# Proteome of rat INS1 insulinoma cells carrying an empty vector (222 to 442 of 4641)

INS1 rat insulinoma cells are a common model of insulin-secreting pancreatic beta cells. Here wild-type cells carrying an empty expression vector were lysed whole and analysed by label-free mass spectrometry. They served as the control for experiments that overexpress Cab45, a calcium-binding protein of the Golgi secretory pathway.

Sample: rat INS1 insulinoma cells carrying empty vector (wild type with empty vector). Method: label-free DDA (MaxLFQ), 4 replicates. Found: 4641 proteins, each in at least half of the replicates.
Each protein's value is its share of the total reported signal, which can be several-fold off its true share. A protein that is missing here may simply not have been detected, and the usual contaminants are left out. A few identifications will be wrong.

| gene | description | abundance (%) |
| --- | --- | --- |
| Pfas | Phosphoribosylformylglycinamidine synthase | 0.082 |
| Chga | Chromogranin-A | 0.082 |
| Psmd2 | 26S proteasome non-ATPase regulatory subunit 2 | 0.082 |
| Trim28 | Transcription intermediary factor 1-beta | 0.081 |
| Wdr1 | WD repeat-containing protein 1 | 0.081 |
| Hmgb2 | High mobility group protein B2 | 0.081 |
| Rps13 | Small ribosomal subunit protein uS15 | 0.081 |
| Fkbp1a | Peptidyl-prolyl cis-trans isomerase FKBP1A | 0.08 |
| Sars1 | Serine--tRNA ligase, cytoplasmic | 0.08 |
| Gsto1 | Glutathione S-transferase omega-1 | 0.08 |
| Gaa | Lysosomal alpha-glucosidase | 0.08 |
| Prkar1a | cAMP-dependent protein kinase type I-alpha regulatory subunit | 0.08 |
| Hadhb | Trifunctional enzyme subunit beta, mitochondrial | 0.079 |
| Glrx3 | Glutaredoxin-3 | 0.079 |
| Serbp1 | SERPINE1 mRNA-binding protein 1 | 0.078 |
| St13 | Hsc70-interacting protein | 0.078 |
| Rars1 | Arginine--tRNA ligase, cytoplasmic | 0.077 |
| Ddx21 | Nucleolar RNA helicase 2 | 0.077 |
| H2az1 | Histone H2A.Z | 0.077 |
| Atp5pd | ATP synthase peripheral stalk subunit d, mitochondrial | 0.077 |
| Rps20 | Small ribosomal subunit protein uS10 | 0.076 |
| Prdx4 | Peroxiredoxin-4 | 0.075 |
| Srsf3 | Serine/arginine-rich splicing factor 3 | 0.075 |
| Rpl23a | Large ribosomal subunit protein uL23 | 0.075 |
| Cox4i1 | Cytochrome c oxidase subunit 4 isoform 1, mitochondrial | 0.075 |
| Atic | Bifunctional purine biosynthesis protein ATIC | 0.075 |
| Mapre1 | Microtubule-associated protein RP/EB family member 1 | 0.074 |
| Fbl | rRNA 2'-O-methyltransferase fibrillarin | 0.074 |
| Rab7a | Ras-related protein Rab-7a | 0.074 |
| Eif3a | Eukaryotic translation initiation factor 3 subunit A | 0.074 |
| Mybbp1a | Myb-binding protein 1A | 0.073 |
| Lonp1 | Lon protease homolog, mitochondrial | 0.073 |
| Atp5pb | ATP synthase peripheral stalk subunit b, mitochondrial | 0.073 |
| Vars1 | Valine--tRNA ligase | 0.073 |
| Cse1l | Exportin-2 | 0.072 |
| Aldh18a1 |  | 0.072 |
| Anxa10 | Annexin A10 | 0.072 |
| Rpl27a | Large ribosomal subunit protein uL15 | 0.072 |
| Khsrp | Far upstream element-binding protein 2 | 0.071 |
| Prps1 | Ribose-phosphate pyrophosphokinase 1 | 0.071 |
| Hnrnpc | Heterogeneous nuclear ribonucleoprotein C | 0.071 |
| Kif5b | Kinesin-1 heavy chain | 0.071 |
| Ddx17 | RNA helicase | 0.071 |
| Pdia4 | Protein disulfide-isomerase A4 | 0.071 |
| Fus | Fus RNA binding protein | 0.071 |
| Gnb2 | Guanine nucleotide-binding protein G(I)/G(S)/G(T) subunit beta-2 | 0.07 |
| Psph | Phosphoserine phosphatase | 0.07 |
| Prpf19 | Pre-mRNA-processing factor 19 | 0.069 |
| Erp29 | Endoplasmic reticulum resident protein 29 | 0.069 |
| Ube2n | Ubiquitin-conjugating enzyme E2 N | 0.069 |
| Rhoa | Transforming protein RhoA | 0.069 |
| Nme1 | Nucleoside diphosphate kinase A | 0.068 |
| Immt | MICOS complex subunit Mic60 | 0.068 |
| Cmpk1 | UMP-CMP kinase | 0.067 |
| Cbr1 | Carbonyl reductase [NADPH] 1 | 0.067 |
| Set | Protein SET | 0.067 |
| Rps10 | Small ribosomal subunit protein eS10 | 0.067 |
| Dnm1l | Dynamin-1-like protein | 0.067 |
| Rpl13 | Large ribosomal subunit protein eL13 | 0.067 |
| Myl6 | Myosin light polypeptide 6 | 0.067 |
| Rap1b | Ras-related protein Rap-1b | 0.067 |
| Ckmt1 | Creatine kinase U-type, mitochondrial | 0.066 |
| Ywhah | 14-3-3 protein eta | 0.066 |
| Gnao1 | Guanine nucleotide-binding protein G(o) subunit alpha | 0.066 |
| Eif2b1 | Translation initiation factor eIF2B subunit alpha | 0.066 |
| Rpn1 | Dolichyl-diphosphooligosaccharide--protein glycosyltransferase subunit 1 | 0.066 |
| Srsf1 | Serine/arginine-rich splicing factor 1 | 0.066 |
| Atp1b1 | Sodium/potassium-transporting ATPase subunit beta-1 | 0.065 |
| Slc25a3 | Solute carrier family 25 member 3 | 0.065 |
| Idh2 | Isocitrate dehydrogenase [NADP], mitochondrial | 0.065 |
| Ppa1 | inorganic diphosphatase | 0.065 |
| Umps |  | 0.064 |
| Nap1l1 | Nucleosome assembly protein 1-like 1 | 0.064 |
| Anxa4 | Annexin A4 | 0.064 |
| Rangap1 | RAN GTPase activating protein 1 | 0.064 |
| Tubb2a | Tubulin beta-2A chain | 0.064 |
| Parp1 | Poly [ADP-ribose] polymerase 1 | 0.064 |
| Psma5 | Proteasome subunit alpha type-5 | 0.064 |
| Atp5po | ATP synthase peripheral stalk subunit OSCP, mitochondrial | 0.063 |
| Rps15a | Small ribosomal subunit protein uS8 | 0.063 |
| Npepps | Aminopeptidase | 0.063 |
| Uggt1 | UDP-glucose:glycoprotein glucosyltransferase 1 | 0.063 |
| Snrnp200 | U5 small nuclear ribonucleoprotein 200 kDa helicase | 0.062 |
| Tpm4 | Tropomyosin alpha-4 chain | 0.062 |
| Txnl1 | Thioredoxin-like protein 1 | 0.062 |
| Nherf1 | Na(+)/H(+) exchange regulatory cofactor NHE-RF1 | 0.062 |
| Mthfd1 | C-1-tetrahydrofolate synthase, cytoplasmic | 0.062 |
| Psap | Prosaposin | 0.061 |
| Dhx9 | RNA helicase | 0.061 |
| Rpl31 | Large ribosomal subunit protein eL31 | 0.061 |
| Me1 | Malic enzyme | 0.061 |
| Rad23b | UV excision repair protein RAD23 homolog B | 0.061 |
| Pgm1 | Phosphoglucomutase-1 | 0.061 |
| Prkcsh | Glucosidase 2 subunit beta | 0.061 |
| Pls1 | Plastin 1 | 0.06 |
| Rps5 | Small ribosomal subunit protein uS7 | 0.06 |
| Rab14 | Ras-related protein Rab-14 | 0.06 |
| Rps16 | Small ribosomal subunit protein uS9 | 0.06 |
| Rps27 | Small ribosomal subunit protein eS27 | 0.06 |
| Rplp1 | Large ribosomal subunit protein P1 | 0.059 |
| Phb2 | Prohibitin-2 | 0.059 |
| Psme1 | Proteasome activator complex subunit 1 | 0.059 |
| Plec | Plectin | 0.059 |
| Ide | Insulin-degrading enzyme | 0.058 |
| Tardbp |  | 0.058 |
| Eef1b2 | Elongation factor 1-beta | 0.058 |
| Psmd11 | 26S proteasome non-ATPase regulatory subunit 11 | 0.058 |
| Isyna1 | Inositol-3-phosphate synthase 1 | 0.057 |
| Syncrip | Heterogeneous nuclear ribonucleoprotein Q | 0.057 |
| Elavl1 | ELAV-like protein 1 | 0.057 |
| Rpl8 | Large ribosomal subunit protein uL2 | 0.057 |
| Q5U2Q3 | Ester hydrolase C11orf54 homolog | 0.057 |
| Trap1 | Heat shock protein 75 kDa, mitochondrial | 0.056 |
| Rab2a | small monomeric GTPase | 0.056 |
| Nln | Neurolysin, mitochondrial | 0.056 |
| Copa | Coatomer subunit alpha | 0.056 |
| Rpl18 | Large ribosomal subunit protein eL18 | 0.056 |
| Prpf8 | Pre-mRNA-processing-splicing factor 8 | 0.056 |
| Vat1 | Synaptic vesicle membrane protein VAT-1 homolog | 0.055 |
| Ddx1 | ATP-dependent RNA helicase DDX1 | 0.055 |
| Tmpo | Lamina-associated polypeptide 2, isoform beta | 0.055 |
| Nucb2 | Nucleobindin-2 | 0.055 |
| Asns | Asparagine synthetase [glutamine-hydrolyzing] | 0.055 |
| Ina | Alpha-internexin | 0.055 |
| Rpl11 | Large ribosomal subunit protein uL5 | 0.055 |
| Mcm7 | DNA helicase | 0.054 |
| Ak2 | Adenylate kinase 2, mitochondrial | 0.054 |
| Ilf3 | Interleukin enhancer-binding factor 3 | 0.054 |
| Eif3b | Eukaryotic translation initiation factor 3 subunit B | 0.054 |
| Actn1 | Alpha-actinin-1 | 0.054 |
| Abhd14b | Putative protein-lysine deacylase ABHD14B | 0.053 |
| Rps21 | Small ribosomal subunit protein eS21 | 0.053 |
| Ap2b1 | AP-2 complex subunit beta | 0.053 |
| Clic1 | Chloride intracellular channel protein 1 | 0.053 |
| Tpt1 | Translationally-controlled tumor protein | 0.053 |
| Naca | Naca protein | 0.053 |
| Tfrc | Transferrin receptor protein 1 | 0.053 |
| Rtcb | RNA-splicing ligase RtcB homolog | 0.053 |
| Cyb5a | Cytochrome b5 | 0.053 |
| Lars1 | Leucine--tRNA ligase, cytoplasmic | 0.053 |
| Nsfl1c | NSFL1 cofactor p47 | 0.053 |
| Tufm | Elongation factor Tu, mitochondrial | 0.053 |
| Sf3b1 | Splicing factor 3B subunit 1 | 0.053 |
| Ube2v1 | Ubiquitin conjugating enzyme E2 V1 | 0.052 |
| Usp14 | Ubiquitin carboxyl-terminal hydrolase | 0.052 |
| Hdlbp | Vigilin | 0.052 |
| Thop1 | Thimet oligopeptidase | 0.052 |
| Rps25 | Small ribosomal subunit protein eS25 | 0.052 |
| Rps15 | Small ribosomal subunit protein uS19 | 0.052 |
| Camk2b | Calcium/calmodulin-dependent protein kinase type II subunit beta | 0.052 |
| Mars1 | Methionine--tRNA ligase, cytoplasmic | 0.052 |
| Vdac2 | Non-selective voltage-gated ion channel VDAC2 | 0.052 |
| Ppid | Peptidyl-prolyl cis-trans isomerase D | 0.052 |
| Cox5a | Cytochrome c oxidase subunit 5A, mitochondrial | 0.052 |
| Nans | N-acetylneuraminate-9-phosphate synthase | 0.052 |
| Rac1 | Ras-related C3 botulinum toxin substrate 1 | 0.052 |
| Txnrd1 | Thioredoxin reductase 1, cytoplasmic | 0.051 |
| Sf3b3 | Splicing factor 3B subunit 3 | 0.051 |
| Stxbp1 | Syntaxin-binding protein 1 | 0.051 |
| Gcg | Pro-glucagon | 0.051 |
| Rpl19 | Large ribosomal subunit protein eL19 | 0.051 |
| Srsf2 | Serine/arginine-rich splicing factor 2 | 0.051 |
| Cbx3 | Chromobox 3 | 0.051 |
| Rpl24 | Large ribosomal subunit protein eL24 | 0.051 |
| Gspt1 | G1 to S phase transition 1 | 0.051 |
| Sdha | Succinate dehydrogenase [ubiquinone] flavoprotein subunit, mitochondrial | 0.051 |
| Rps6 | Small ribosomal subunit protein eS6 | 0.05 |
| Idh1 | Isocitrate dehydrogenase [NADP] cytoplasmic | 0.05 |
| Prdx5 | Peroxiredoxin-5, mitochondrial | 0.05 |
| Actr3 | Actin-related protein 3 | 0.05 |
| Xpo1 | Exportin-1 | 0.05 |
| Rcn1 | Reticulocalbin-1 | 0.05 |
| Psma7 | Proteasome subunit alpha type-7 | 0.049 |
| Vcl | Vinculin | 0.049 |
| Nasp | Nuclear autoantigenic sperm protein | 0.049 |
| Rpl10 | Large ribosomal subunit protein uL16 | 0.049 |
| Pdia6 | Protein disulfide-isomerase A6 | 0.049 |
| Mcm3 | DNA helicase | 0.048 |
| Eftud2 | 116 kDa U5 small nuclear ribonucleoprotein component | 0.048 |
| Kars1 | Lysine--tRNA ligase | 0.048 |
| Aldh9a1 | 4-trimethylaminobutyraldehyde dehydrogenase | 0.048 |
| Hnrnpul2 | Heterogeneous nuclear ribonucleoprotein U-like 2 | 0.048 |
| Epb41l2 | Erythrocyte membrane protein band 4.1-like 2 | 0.048 |
| Crmp1 | Dihydropyrimidinase-related protein 1 | 0.048 |
| Nap1l4 | Nucleosome assembly protein 1-like 4 | 0.047 |
| Anp32e | Acidic leucine-rich nuclear phosphoprotein 32 family member E | 0.047 |
| Copg1 | Coatomer subunit gamma-1 | 0.047 |
| Ubqln2 | Ubiquilin 2 | 0.047 |
| Ftl1/Ripor2 | Ferritin light chain 1 | 0.047 |
| Aimp1 | Aminoacyl tRNA synthetase complex-interacting multifunctional protein 1 | 0.047 |
| Coro1c | Coronin | 0.047 |
| Ubqln1 | Ubiquilin 1 | 0.047 |
| Cltb | Clathrin light chain B | 0.047 |
| Aacs | Acetoacetyl-CoA synthetase | 0.047 |
| Psmc4 | 26S proteasome regulatory subunit 6B | 0.046 |
| Tbca | Tubulin-specific chaperone A | 0.046 |
| Ctnna1 | Catenin alpha-1 | 0.046 |
| Comt | Catechol O-methyltransferase | 0.046 |
| Upf1 | Regulator of nonsense transcripts 1 | 0.046 |
| Ppp1ca | Serine/threonine-protein phosphatase PP1-alpha catalytic subunit | 0.046 |
| Top1 | DNA topoisomerase 1 | 0.046 |
| Banf1 | Barrier-to-autointegration factor | 0.045 |
| Dhx15 | RNA helicase | 0.045 |
| Hprt1 | Hypoxanthine-guanine phosphoribosyltransferase | 0.045 |
| Tomm34 | Mitochondrial import receptor subunit TOM34 | 0.045 |
| Chgb | Secretogranin-1 | 0.045 |
| Psmc2 | 26S proteasome regulatory subunit 7 | 0.045 |
| Cnn3 | Calponin-3 | 0.045 |
| Ubap2l |  | 0.045 |
| Naa15 | N(alpha)-acetyltransferase 15, NatA auxiliary subunit | 0.045 |
| Rpl15 | Large ribosomal subunit protein eL15 | 0.045 |
| C1qbp | Complement component 1 Q subcomponent-binding protein, mitochondrial | 0.045 |
| Psmc1 | 26S proteasome regulatory subunit 4 | 0.045 |
| Rpl21 | Large ribosomal subunit protein eL21 | 0.045 |
| Ins1 | Insulin-1 | 0.045 |
| Chd4 | Chromodomain-helicase-DNA-binding protein 4 | 0.044 |
| Rpl23 | Large ribosomal subunit protein uL14 | 0.044 |
| Sf3a1 | Splicing factor 3A subunit 1 | 0.044 |
| Psmd1 | 26S proteasome non-ATPase regulatory subunit 1 | 0.044 |
| Numa1 | Nuclear mitotic apparatus protein 1 | 0.044 |
| Gmps | GMP synthase [glutamine-hydrolyzing] | 0.044 |